== CHCH domain-containing protein (LOC123103112), Triticum aestivum [A0A3B5YR17] ==

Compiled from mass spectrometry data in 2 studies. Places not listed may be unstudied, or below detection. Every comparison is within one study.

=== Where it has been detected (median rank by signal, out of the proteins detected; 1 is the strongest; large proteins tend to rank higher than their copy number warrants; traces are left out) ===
- leaf — no. 1400 of 4100 (1 study)
- root — no. 3700 of 6100 (1 study)

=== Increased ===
- drought (20% PEG-6000, 8 days) vs control [leaves of hydroponically grown wheat seedlings (cultivar Leningradskaya 6)]: 1.6-fold (n=3)